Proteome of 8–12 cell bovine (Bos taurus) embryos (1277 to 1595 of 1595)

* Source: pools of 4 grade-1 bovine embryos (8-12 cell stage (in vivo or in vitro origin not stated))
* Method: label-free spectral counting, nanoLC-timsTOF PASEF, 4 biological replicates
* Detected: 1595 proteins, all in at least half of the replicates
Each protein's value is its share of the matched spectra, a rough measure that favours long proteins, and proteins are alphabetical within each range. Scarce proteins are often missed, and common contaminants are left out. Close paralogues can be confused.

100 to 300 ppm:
* AP1B1 – AP complex subunit beta [A0A3Q1M481]
* AP1M2 – AP-1 complex subunit mu-2 [Q3SYW1]
* ARPC1A – Actin-related protein 2/3 complex subunit 1A [Q1JP79]
* BAIAP2L1 – BAR/IMD domain containing adaptor protein 2 like 1 [F1MXR0]
* BCKDHA – 2-oxoisovalerate dehydrogenase subunit alpha, mitochondrial [P11178]
* BROX – BRO1 domain- and CAAX motif-containing protein [F1MU85]
* CBR1 – Carbonyl reductase [NADPH] 1 [Q3SZD7]
* CLINT1 – Clathrin interactor 1 [A7Z035]
* CUL1 – Cullin 1 [F1MYD0]
* DCTN3 – Dynactin subunit 3 [Q0P5A1]
* DNAJB1 – DnaJ homolog subfamily B member 1 [Q3MI00]
* ECI1 – Enoyl-CoA delta isomerase 1 [F1MTT7]
* EMD – EMD protein [Q3SX08]
* GOLGA2 – GOLGA2L5 domain-containing protein [A0A3Q1LTM9]
* HSD11B2 – 11-beta-hydroxysteroid dehydrogenase type 2 [O77667]
* IKBKG – NF-kappa-B essential modulator [Q95KU9]
* LEO1 – RNA polymerase-associated protein LEO1 [A0A3Q1LW99]
* LIN7C – Protein lin-7 homolog C [Q0P5F3]
* LOC522128 – Ig-like domain-containing protein [A0A3Q1N5Z4]
* LSM5 – U6 snRNA-associated Sm-like protein LSm5 [Q2HJH0]
* MOSPD2 – Uncharacterized protein [A0A3Q1M0A2]
* NDUFB10 – NADH dehydrogenase [ubiquinone] 1 beta subcomplex subunit 10 [Q02373]
* NRAS – NRAS protein [A5D7R9]
* OCLN – Occludin [A2VE81]
* PDE12 – 2',5'-phosphodiesterase 12 [Q08DF7]
* PLB1 – Phospholipase B1 [A0A3Q1LP79]
* PNPT1 – Polynucleotide phosphorylase 1 [E1BIQ0]
* RP2 – Protein XRP2 [A7Z024]
* RPS27L – Small ribosomal subunit protein eS27-like [Q3T0B7]
* RTN1 – Reticulon [F1MQZ0]
* SAR1A – Small COPII coat GTPase SAR1A [Q3T0D7]
* SEPTIN2 – Septin-2 [Q2NKY7]
* SRPK1 – SRSF protein kinase 1 [E1BNV4]
* STXBP1 – Syntaxin-binding protein 1 [P61763]
* TMEM120B – Transmembrane protein 120B [A6QPF8]
* TMEM65 – Transmembrane protein 65 [Q0VCH8]
* TOMM6 – Mitochondrial import receptor subunit TOM6 homolog [Q56JY4]
* VPS33B – Vacuolar protein sorting-associated protein 33B [Q2HJ18]
* WDR5 – WD repeat-containing protein 5 [Q2KIG2]

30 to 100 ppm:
* ABCE1 – ABCE1 protein [A4IFE6]
* ACBD3 – Acyl-CoA binding domain containing 3 [F1MRE5]
* ACOT8 – Acyl-CoA thioesterase 8 [A0A3Q1N6L4]
* ACP1 – Low molecular weight phosphotyrosine protein phosphatase [P11064]
* ADGRE5 – Adhesion G protein-coupled receptor E5 [Q8SQA4]
* AGPS – Alkylglycerone-phosphate synthase [A0A3Q1NBU3]
* AHCTF1 – AT-hook containing transcription factor 1 [A0A3Q1MMV9]
* AIDA – Axin interactor, dorsalization associated [E1BG08]
* ALAD – Delta-aminolevulinic acid dehydratase [Q58DK5]
* ANXA7 – Annexin A7 [P20072]
* AP3M1 – AP-3 complex subunit mu-1 [Q24K11]
* APCS – Serum amyloid P-component [Q3T004]
* ARFIP2 – Arfaptin-2 [Q3ZCL5]
* ARL2 – ADP-ribosylation factor-like protein 2 [Q2TA37]
* ATP6AP2 – Renin receptor [P81134]
* B3GLCT – Beta 3-glucosyltransferase [F1MKA0]
* BCAR4 – Breast cancer anti-estrogen resistance 4 transcript variant 1 [A9Q1J9]
* BIN3 – Bridging integrator 3 [Q08DY1]
* C4 – Complement C4 [P01030]
* CALCOCO1 – Calcium-binding and coiled-coil domain-containing protein 1 [Q2KJ21]
* CCAR2 – Cell cycle and apoptosis regulator 2 [E1B9H3]
* CCDC127 – CCDC127 protein [A4FUC7]
* CDIPT – CDP-diacylglycerol--inositol 3-phosphatidyltransferase [Q3T103]
* CENPE – Centromere protein E [E1BG49]
* CENPF – Centromere protein F [F1N1F8]
* CHGA – Chromogranin-A [P05059]
* CHMP1A – Charged multivesicular body protein 1a [F6RC54]
* CHMP1B – Charged multivesicular body protein 1b [Q5E994]
* CHMP3 – Charged multivesicular body protein 3 [Q58CS7]
* CHST14 – Carbohydrate sulfotransferase [A3KMX1]
* CKAP2 – Cytoskeleton-associated protein 2 [A0A3Q1M6K8]
* CKB – Creatine kinase B-type [Q5EA61]
* CLCC1 – Chloride channel CLIC-like protein 1 [Q1LZF8]
* CLYBL – CLYBL protein [A6QL68]
* CNOT3 – CCR4-NOT transcription complex subunit 3 [E1BCS1]
* CNOT6L – Poly(A)-specific ribonuclease [A0A3Q1ME75]
* COA7 – Cytochrome c oxidase assembly factor 7 (putative) [E1BPN8]
* COG2 – Component of oligomeric Golgi complex 2 [F1MQ89]
* COL3A1 – Collagen alpha-1(III) chain [P04258]
* COMMD3 – COMM domain-containing protein 3 [Q3SZ76]
* COPS6 – COP9 signalosome complex subunit 6 [A6QQ21]
* COQ6 – Ubiquinone biosynthesis monooxygenase COQ6, mitochondrial [Q2KIL4]
* CSDE1 – Cold shock domain containing E1 [A0A3Q1ML77]
* CTH – Cystathionine gamma-lyase [Q58DW2]
* CTSB – Cathepsin B [P07688]
* CTSD – Cathepsin D [P80209]
* DAG1 – Dystroglycan 1 [O18738]
* DDRGK1 – DDRGK domain-containing protein 1 [Q1LZB0]
* DDX17 – RNA helicase [A7E307]
* DHX30 – ATP-dependent RNA helicase DHX30 [Q2NKY8]
* DHX58 – RNA helicase [G3MWK8]
* DIABLO – Diablo homolog, mitochondrial [Q2NL36]
* DIAPH1 – Uncharacterized protein [A0A3Q1LUD9]
* DLGAP5 – DLG associated protein 5 [Q08DQ9]
* DNAJC11 – DnaJ homolog subfamily C member 11 [Q2NL21]
* DOCK5 – Dedicator of cytokinesis 5 [A0A3Q1MC59]
* DPY30 – Protein dpy-30 homolog [Q2NKU6]
* DRG1 – Developmentally-regulated GTP-binding protein 1 [Q3MHP5]
* E1B8G9 – Histone H2B
* EDRF1 – Erythroid differentiation regulatory factor 1 [E1BCZ3]
* EHD4 – EH domain containing 4 [E1BJV0]
* EIF3B – Eukaryotic translation initiation factor 3 subunit B [A7MB16]
* EIF3D – Eukaryotic translation initiation factor 3 subunit D [Q3T122]
* EIF3E – Eukaryotic translation initiation factor 3 subunit E [Q3T102]
* EIF3K – Eukaryotic translation initiation factor 3 subunit K [Q3T0V3]
* EIF4A2 – Eukaryotic initiation factor 4A-II [Q3SZ65]
* EIF4A3 – Eukaryotic initiation factor 4A-III [Q2NL22]
* EIF4E – Eukaryotic translation initiation factor 4E [Q9N0T5]
* EIF4E1B – Eukaryotic translation initiation factor 4E family member 1B [F1N030]
* EIF4H – Eukaryotic translation initiation factor 4H [Q1JPH6]
* EIF5 – Eukaryotic translation initiation factor 5 [F1N0F7]
* ELOC – Elongin-C [Q2KII4]
* EPCAM – Epithelial cell adhesion molecule [Q3T0L5]
* EPS15 – EPS15 protein [A5D7I1]
* F6RJ01 – Trans-golgi network protein 2
* FABP5 – Fatty acid-binding protein 5 [P55052]
* FAM98A – Family with sequence similarity 98 member A [F1N0S9]
* FDX1 – Adrenodoxin, mitochondrial [P00257]
* FDXR – NADPH:adrenodoxin oxidoreductase, mitochondrial [P08165]
* FMNL1 – Formin like 1 [A0A3Q1M6W5]
* FUS – RNA-binding protein FUS [Q28009]
* FXR1 – RNA-binding protein FXR1 [Q2TBT7]
* FXR2 – FMR1 autosomal homolog 2 [A0A3Q1MDB8]
* G6PD – Glucose-6-phosphate 1-dehydrogenase [A0A3Q1MM55]
* GARS1 – Diadenosine tetraphosphate synthetase [A5D7A2]
* GCDH – Glutaryl-CoA dehydrogenase, mitochondrial [Q2KHZ9]
* GGPS1 – Geranylgeranyl pyrophosphate synthase [P56966]
* GID8 – Glucose-induced degradation protein 8 homolog [Q32L52]
* GJA1 – Gap junction alpha-1 protein [P18246]
* GLS – Glutaminase [F1MM79]
* GLYR1 – Cytokine-like nuclear factor N-PAC [A4FUF0]
* GNA11 – Guanine nucleotide-binding protein subunit alpha-11 [P38409]
* GNAI2 – G protein subunit alpha i2 [A7MBH9]
* GNAI3 – G protein subunit alpha i3 [Q3ZCA7]
* GOLGA7 – Golgin subfamily A member 7 [Q5EA55]
* GOLPH3 – Golgi phosphoprotein 3 [Q1RMW9]
* GORASP2 – Golgi reassembly stacking protein 2 [A0A3Q1MS08]
* GSS – Glutathione synthetase [Q5EAC2]
* GSTA1 – Glutathione S-transferase A1 [Q28035]
* H3-3A – Histone H3.1 [P68432]
* HACL1 – 2-hydroxyacyl-CoA lyase 1 [F1MVP8]
* HARS2/HARS1 – Histidine--tRNA ligase, mitochondrial [A5D7V9]
* HDLBP – High density lipoprotein binding protein [A0A3Q1MUD4]
* HMGB2 – High mobility group protein B2 [P40673]
* HNRNPAB – Heterogeneous nuclear ribonucleoprotein A/B [A0A3Q1LZD9]
* HNRNPL – Heterogeneous nuclear ribonucleoprotein L [E1BIB4]
* HPCAL1 – Hippocalcin-like protein 1 [P29105]
* HPRT1 – Hypoxanthine-guanine phosphoribosyltransferase [Q3SZ18]
* HSDL1 – Inactive hydroxysteroid dehydrogenase-like protein 1 [A5PJF6]
* HSPBP1 – HSPA (Heat shock 70kDa) binding protein, cytoplasmic cochaperone 1 [Q2KJ77]
* HTRA2 – Serine protease HTRA2, mitochondrial [A0JNK3]
* HUWE1 – HECT-type E3 ubiquitin transferase [E1BNY9]
* ICAM1 – Intercellular adhesion molecule 1 [Q95132]
* IGSF3 – Immunoglobulin superfamily member 3 [F1MJ00]
* INHA – Inhibin alpha chain [P07994]
* ITPRID2 – ITPR interacting domain containing 2 [A0A3Q1LNI4]
* KIAA0319L – KIAA0319 like [F1ML49]
* KIF3A – Kinesin-like protein [E1BKE3]
* KPNA1/KPNA6 – Importin subunit alpha-5 [A2VE08]
* LANCL2 – LANCL2 protein [A6QPG6]
* LOC100295712 – Tubulin alpha chain [F6RP72]
* LOC513210 – Fatty acid amide hydrolase [F1MIP0]
* LOC780968 – RING-type domain-containing protein [A0A3Q1LNF8]
* LOC782688 – SET nuclear oncogene [Q2TBR3]
* LPCAT3 – Lysophospholipid acyltransferase 5 [G8JL05]
* LPIN2 – Phosphatidate phosphatase [A0A3Q1LV95]
* LRPAP1 – LDL receptor related protein associated protein 1 [A0A3Q1MD85]
* LSM3 – U6 snRNA-associated Sm-like protein LSm3 [Q32PE9]
* LSM6 – LSM6 homolog, U6 small nuclear RNA and mRNA degradation associated [A0A3Q1LRX5]
* LUC7L3 – Luc7-like protein 3 [Q3SX41]
* MADD – MAP kinase-activating death domain protein [E1BK67]
* MAP1S – Microtubule-associated protein 1S [A6QQ70]
* MAP2K1 – MAP2K1 protein [Q0VD16]
* MAPK1 – Mitogen-activated protein kinase 1 [P46196]
* MARCKSL1 – MARCKS-related protein [Q0VBZ9]
* MBOAT7 – Membrane-bound acylglycerophosphatidylinositol O-acyltransferase MBOAT7 [Q0VCY6]
* MCM5 – DNA replication licensing factor MCM5 [Q0V8B7]
* MFF – Mitochondrial fission factor [Q3ZCD8]
* MIF – Macrophage migration inhibitory factor [P80177]
* MIOS – Meiosis regulator for oocyte development [E1B899]
* MOGAT1 – 2-acylglycerol O-acyltransferase 1 [Q70VZ7]
* MON2 – Protein MON2 homolog [E1BPI7]
* MT-ATP8 – ATP synthase F(0) complex subunit 8 [P03929]
* NAA30 – N-alpha-acetyltransferase 30, NatC catalytic subunit [E1BDK3]
* NCALD/HPCA – Neurocalcin-delta [P61602]
* NCBP1 – Nuclear cap binding protein subunit 1 [E1BMM0]
* NDUFA9 – NADH dehydrogenase [ubiquinone] 1 alpha subcomplex subunit 9, mitochondrial [P34943]
* NDUFB11 – NADH dehydrogenase [ubiquinone] 1 beta subcomplex subunit 11, mitochondrial [Q8HXG5]
* NDUFC2 – NADH dehydrogenase [ubiquinone] 1 subunit C2 [Q02827]
* NEK9 – NIMA related kinase 9 [F1MM88]
* NELFA – Negative elongation factor complex member A [A6QQS5]
* NFXL1 – Nuclear transcription factor, X-box binding like 1 [F1MPV5]
* NHSL1 – NHS like 1 [A0A3Q1N184]
* NMT1 – Glycylpeptide N-tetradecanoyltransferase 1 [P31717]
* NOTCH2 – Uncharacterized protein [A0A3Q1MTU2]
* NPNT – Nephronectin [A0A3Q1MMM4]
* NSDHL – Sterol-4-alpha-carboxylate 3-dehydrogenase, decarboxylating [Q3ZBE9]
* NUBPL – Nucleotide binding protein like [E1BE32]
* NUDT15 – Nudix hydrolase 15 [E1B7T3]
* NUDT16 – U8 snoRNA-decapping enzyme [A1A4Q9]
* NUMA1 – Nuclear mitotic apparatus protein 1 [F1N7I5]
* NUP205 – Nucleoporin 205 [A0A3Q1N4S4]
* NUP98 – Nuclear pore complex protein Nup96 [E1BCV4]
* OSBPL9 – Oxysterol-binding protein [Q0P5N3]
* OTUB1 – Ubiquitin thioesterase [Q3T0Y1]
* PABPC1 – Polyadenylate-binding protein 1 [P61286]
* PAIP1 – PAIP1 protein [A5PKG2]
* PFKP – ATP-dependent 6-phosphofructokinase [E1BCW3]
* PGAM1 – Phosphoglycerate mutase 1 [Q3SZ62]
* PICALM – Phosphatidylinositol binding clathrin assembly protein [A0A3Q1NKA6]
* PIGS – GPI-anchor transamidase component PIGS [Q3SZL5]
* PLA2G4F – Phospholipase A2 [F1MNU5]
* PLBD2 – Putative phospholipase B-like 2 [Q2KIY5]
* PLS1 – Plastin-1 [A6H742]
* PPA1 – Inorganic pyrophosphatase [P37980]
* PPP1CC – Serine/threonine-protein phosphatase PP1-gamma catalytic subunit [P61287]
* PPP1R12A – Protein phosphatase 1 regulatory subunit [A0A3Q1MPV7]
* PPP1R21 – Coiled-coil domain-containing protein 128 [A0A3Q1LG54]
* PPP6R1 – Protein phosphatase 6 regulatory subunit 1 [G3N214]
* PREB – Prolactin regulatory element binding [E1BL12]
* PRKCH – Protein kinase C eta type [F1MY82]
* PRMT1 – Protein arginine methyltransferase 1 [A0A3Q1MR38]
* PSMA4 – Proteasome subunit alpha type-4 [Q3ZCK9]
* PSMB6 – Proteasome subunit beta type-6 [Q3MHN0]
* PSMD8 – 26S proteasome non-ATPase regulatory subunit 8 [Q3SYT7]
* PSPC1 – Paraspeckle component 1 [Q1LZD9]
* PTBP1 – Polypyrimidine tract-binding protein 1 [Q8WN55]
* PTK2 – Non-specific protein-tyrosine kinase [A0A3Q1N508]
* PTPA – Serine/threonine-protein phosphatase 2A activator [Q2KJ44]
* PYM1 – Partner of Y14 and mago [A6QPH1]
* Q05B55 – IGK protein
* Q1LZF3 – UPF0449 protein C19orf25 homolog
* RAB22A – RAB22A, member RAS oncogene family [F1MHP4]
* RABL3 – Rab-like protein 3 [Q32LJ6]
* RAI14 – Retinoic acid induced 14 [F1N0H4]
* RALGAPA1 – Ral GTPase activating protein catalytic subunit alpha 1 [A0A3Q1LSV4]
* RANGAP1 – Ran GTPase activating protein 1 [F1MFD5]
* RAP2B – Ras-related protein Rap-2 [A4IFU2]
* RBBP4 – Histone-binding protein RBBP4 [Q3MHL3]
* REEP4 – Receptor expression-enhancing protein 4 [Q3ZCI8]
* REEP5 – Receptor expression-enhancing protein 5 [Q29RM3]
* RIF1 – Replication timing regulatory factor 1 [E1BCK1]
* RINT1 – RAD50 interactor 1 [A0A3Q1MIL7]
* RNF170 – E3 ubiquitin-protein ligase RNF170 [F1MK05]
* ROCK1 – Rho-associated protein kinase 1 [Q8MIT6]
* RPL14 – Large ribosomal subunit protein eL14 [Q3T0U2]
* RPL18A – Large ribosomal subunit protein eL20 [Q3T003]
* RPL27 – Large ribosomal subunit protein eL27 [P61356]
* RPL29 – Large ribosomal subunit protein eL29 [Q58DW3]
* RPS15A – Small ribosomal subunit protein uS8 [Q76I82]
* RPS17 – 40S ribosomal protein S17 [A0A140T832]
* RPS20 – Small ribosomal subunit protein uS10 [Q3ZBH8]
* RPS27 – Small ribosomal subunit protein eS27 [Q2KHT7]
* RPS4Y1 – 40S ribosomal protein S4 [A2VE06]
* RPS5 – Small ribosomal subunit protein uS7 [Q5E988]
* SARS2 – Serine--tRNA ligase, mitochondrial [Q9N0F3]
* SEC31B – SEC31 homolog B, COPII coat complex component [E1BLS3]
* SF3B1 – Splicing factor 3b subunit 1 [F1MX61]
* SFXN3 – Sideroflexin-3 [A6QP55]
* SGTA – Small glutamine-rich tetratricopeptide repeat-containing protein alpha [Q32LM2]
* SHC1 – SHC-transforming protein 1 [Q0IIE2]
* SLAIN2 – SLAIN motif-containing protein 2 [Q3MHV6]
* SLC2A1 – Solute carrier family 2, facilitated glucose transporter member 1 [P27674]
* SMC1B – Structural maintenance of chromosomes protein [F1N6C8]
* SMC4 – Structural maintenance of chromosomes protein [E1BMZ9]
* SMNDC1 – Survival of motor neuron-related-splicing factor 30 [Q3T045]
* SNAP29 – Synaptosomal-associated protein 29 [Q0II86]
* SNAP91 – Synaptosome associated protein 91 [F1MGT4]
* SNRNP200 – Small nuclear ribonucleoprotein U5 subunit 200 [E1BH78]
* SNRPD3 – Small nuclear ribonucleoprotein Sm D3 [A0A3Q1MM18]
* SNX4 – Sorting nexin-4 [A1A4L0]
* SNX9 – Sorting nexin [F1N6W6]
* SPCS1 – Signal peptidase complex subunit 1 [Q3T134]
* SPG7 – SPG7 matrix AAA peptidase subunit, paraplegin [A7E2Z6]
* SPR – Sepiapterin reductase [Q17QK8]
* SQSTM1 – Sequestosome 1 [A0A3Q1LVE4]
* SRP72 – Signal recognition particle subunit SRP72 [E1BB38]
* SRSF6 – Serine/arginine-rich splicing factor 6 [Q3B7L6]
* SSRP1 – FACT complex subunit SSRP1 [A6QQT5]
* STK31 – Uncharacterized protein [E1BBF0]
* STRN – Striatin [A0A3Q1MGW7]
* STX18 – Syntaxin-18 [A5PJR7]
* STX3 – Syntaxin 3 [A0A3Q1LYB4]
* STX5 – Syntaxin-5 [Q08DB5]
* STX8 – Syntaxin-8 [Q3T075]
* TAMM41 – Phosphatidate cytidylyltransferase, mitochondrial [Q32L81]
* TBCA – Tubulin-specific chaperone A [P48427]
* TFRC – Transferrin receptor protein 1 [E1BIG6]
* TGM2 – Protein-glutamine gamma-glutamyltransferase 2 [P51176]
* THUMPD1 – THUMP domain-containing protein 1 [Q24K03]
* TIMM8A – Mitochondrial import inner membrane translocase subunit Tim8 A [Q3ZBS8]
* TJP1 – Tight junction protein 1 [F1N2D3]
* TJP2 – Tight junction protein 2 [A0A3Q1MEH9]
* TM9SF4 – Transmembrane 9 superfamily member 4 [A5D7E2]
* TMEM120A – Transmembrane protein 120A [Q05B45]
* TMEM14C – Transmembrane protein 14C [Q3ZCI1]
* TMEM87A – TMEM87A protein [A4FV22]
* TOLLIP – Toll-interacting protein [Q2LGB5]
* TRAPPC3 – Trafficking protein particle complex subunit [A0A3Q1MRB3]
* TRIP11 – GRIP domain-containing protein [A0A3Q1MQ84]
* TRIP12 – E3 ubiquitin-protein ligase TRIP12 [E1B7Q7]
* TSC1 – TSC complex subunit 1 [F1MM99]
* TTC1 – Tetratricopeptide repeat protein 1 [Q3ZBR5]
* TTC37 – Tetratricopeptide repeat domain 37 [E1B885]
* TTLL12 – Tubulin tyrosine ligase like 12 [Q08E58]
* TXNL1 – Thioredoxin like 1 [A0A3Q1ME81]
* U2AF2 – U2 snRNP auxiliary factor large subunit [Q24JZ8]
* UBQLN1 – Ubiquilin 1 [F1N1A3]
* UBXN6 – UBX domain-containing protein 6 [Q2KIJ6]
* UFM1 – Ubiquitin-fold modifier 1 [Q2KJG2]
* UQCC2 – Ubiquinol-cytochrome c reductase complex assembly factor 2 [Q3SZ13]
* UQCRQ – Cytochrome b-c1 complex subunit 8 [P13271]
* VBP1 – Prefoldin subunit 3 [Q2TBX2]
* VPS13C – Vacuolar protein sorting 13 homolog C [E1BPX1]
* VPS37B – VPS37 C-terminal domain-containing protein [A0A3Q1NLW9]
* VPS37C – VPS37C subunit of ESCRT-I [E1BC70]
* WDR48 – WD repeat-containing protein 48 [Q32PG3]
* WDR77 – Methylosome protein WDR77 [Q5E9I7]
* ZAN – Zonadhesin [E1BNL3]
* ZC2HC1A – Zinc finger C2HC domain-containing protein 1A [A4FUE7]